**Mus musculus Cytip – Cytohesin-interacting protein**

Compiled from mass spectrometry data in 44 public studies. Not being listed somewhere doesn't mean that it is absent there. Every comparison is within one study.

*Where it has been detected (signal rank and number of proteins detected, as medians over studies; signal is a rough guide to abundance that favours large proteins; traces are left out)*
- naive CD4+ T cells [#1200 of 4200 (2 studies, 1100 to 1300)]
- induced regulatory T cells [#1400 of 3800 (1 study)]
- CD4+ T cells [#2100 of 7100 (6 studies, 1200 to 3400)]
- T-cell blasts [#1700 of 4100 (1 study)]
- γδT17 cells [#2300 of 6100 (1 study)]
- activated splenocytes [#2500 of 5000 (1 study)]
- B cells [#2900 of 6000 (3 studies, 1500 to 4100)]
- spleen [#3300 of 8100 (3 studies, 3100 to 4600)]
- lymph node T cells [#3300 of 7000 (1 study)]
- Th17 cells [#3100 of 6000 (1 study)]
- CD8+ T cells [#3400 of 6700 (7 studies, 2100 to 4500)]
- activated CD4+ T cells [#2800 of 4400 (1 study)]
- peritoneal mast cells [#2900 of 4700 (1 study)]
- Th2 cells [#3600 of 7200 (2 studies, 3300 to 3900)]
- T cells [#3400 of 6100 (3 studies, 2200 to 4600)]
- bone marrow inflammatory monocytes [#3600 of 6700 (1 study)]
- mast cells [#3900 of 6600 (1 study)]
- thymus [#4700 of 7900 (2 studies, 4100 to 5200)]
- peritoneal macrophages [#4400 of 6800 (1 study)]
- cytotoxic T cells [#4600 of 6800 (3 studies, 3600 to 4600)]

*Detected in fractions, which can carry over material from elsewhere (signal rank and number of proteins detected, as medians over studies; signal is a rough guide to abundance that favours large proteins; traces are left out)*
- T-cell blasts, T-cell immunological synaptosomes [#720 of 3300 (1 study)]
- T-cell blasts, exosomes [#800 of 3100 (1 study)]

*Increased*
- MYCi361 vs untreated, both activated [primary B cells from mouse lymph nodes]: 2-fold (n=3)
- TLR9 ligand added vs none, in wild-type B cells stimulated with anti-IgM and anti-CD40 [splenic CD23+ B cells from mice, purified and stimulated in vitro]: 1.7-fold (n=4)
- TLR9 ligand added vs none, in Rock1 knockout B cells stimulated with anti-IgM and anti-CD40 [splenic CD23+ B cells from mice, purified and stimulated in vitro]: 1.6-fold (n=4)
- DSS colitis day 10 vs healthy [decellularized extracellular matrix of colon from mice]: 2.3-fold (n=5)
- IgE and IL-33 vs untreated [cultured primary mouse mast cells]: 1.7-fold (n=4)

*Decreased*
- LPS + IL-4 stimulation vs naive [primary B cells from mouse lymph nodes, activated in culture]: 2.3-fold (n=3)
- activated vs naive [primary B cells from mouse lymph nodes]: 25-fold (n=3)
- anti-CD40 + IL-4 (40 h) vs naive [B cells purified from lymph nodes of adult C57BL/6 mice]: 2.5-fold (n=3)
- anti-IgM + anti-CD40 + IL-4 (40 h) vs naive [B cells purified from lymph nodes of adult C57BL/6 mice]: 8.2-fold (n=3)
- anti-IgM + IL-4 (40 h) vs naive [B cells purified from lymph nodes of adult C57BL/6 mice]: 6.6-fold (n=3)
- Compound 27 Elovl1 inhibitor (7 days) vs vehicle [membrane fraction of bone marrow cells from INR leukemic mice co-cultured with bone marrow endothelial cells]: 2.5-fold (n=3)
- CD3/CD28 activation for 24 h vs non-stimulated, empty vector [primary CD4+ T cells from mice transduced with an empty vector]: 2.9-fold (n=4)
- CD3/CD28 activation for 48 h vs non-stimulated, empty vector [primary CD4+ T cells from mice transduced with an empty vector]: 2.5-fold (n=4)
- Dot1l knockout vs wild type [mouse CD8 T cells activated and expanded in culture for 8 days]: 1.6-fold (n=4)
- CD3/CD28 stimulation for 48 h vs not stimulated, Foxk1 knockout [CD8+ T cells from wild-type mice]: 2.2-fold (n=4)
- 4.5 h anti-CD3 restimulation vs IL-2 only, wild type [in vitro activated cytotoxic T lymphocytes from mouse, maintained in IL-2]: 2.3-fold (n=4)
- 4.5 h anti-CD3 restimulation vs IL-2 only, Usp30 knockout [in vitro activated cytotoxic T lymphocytes from mouse, maintained in IL-2]: 2.6-fold (n=4)
- cycloheximide vs none, during 4.5 h anti-CD3 restimulation, wild type [in vitro activated cytotoxic T lymphocytes from mouse, maintained in IL-2]: 1.9-fold (n=4)
- cycloheximide vs none, during 4.5 h anti-CD3 restimulation, Usp30 knockout [in vitro activated cytotoxic T lymphocytes from mouse, maintained in IL-2]: 3.2-fold (n=4)
- anti-CD3 restimulation (4.5 h) vs IL-2 maintained unstimulated, both untreated [mouse cytotoxic T lymphocytes (CD8+ effector T cells) expanded in culture]: 4.5-fold (n=4)
- IgE, IL-4 and IL-33 vs untreated [cultured primary mouse mast cells]: 1.9-fold (n=4)
- cold (5 °C) vs thermoneutral (30 °C), 3 weeks [subcutaneous white adipose tissue of male C57BL/6J mice]: quantified only in sWAT thermoneutral (n=5)

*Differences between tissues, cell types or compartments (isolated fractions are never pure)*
- TIS vs parental cell lysate [Mus musculus T-cell blasts]: 6.2-fold higher (n=3)
- exosomes vs parental cell lysate [Mus musculus T-cell blasts]: 7.2-fold higher (n=3)
- TIS vs parental cell lysate [Mus musculus T-cell blasts]: 13-fold higher (n=3)

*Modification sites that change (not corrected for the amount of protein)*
- S66 phosphorylation (Q91VY6): day 3 vs day 1 after plating, Erk1 R84H [mouse NIH3T3 cell clones stably expressing human Erk1]: 2.8-fold lower (n=3)